Title: Apoe, apolipoprotein E, Mesocricetus auratus

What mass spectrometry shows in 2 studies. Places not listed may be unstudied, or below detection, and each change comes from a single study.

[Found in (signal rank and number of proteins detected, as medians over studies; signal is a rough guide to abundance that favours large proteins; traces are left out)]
inferior colliculus — no. 360 of 5000 (1 study)

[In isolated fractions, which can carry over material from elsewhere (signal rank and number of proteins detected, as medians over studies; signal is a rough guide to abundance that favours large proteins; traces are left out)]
blood plasma, high density lipoprotein — no. 4 of 71 (1 study)

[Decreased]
HDL (1.063-1.21 g/ml density fraction) isolated from plasma of chow-fed golden Syrian hamsters | human CETP adenovirus vs Ad-Null adenovirus | 2.9x (n=4)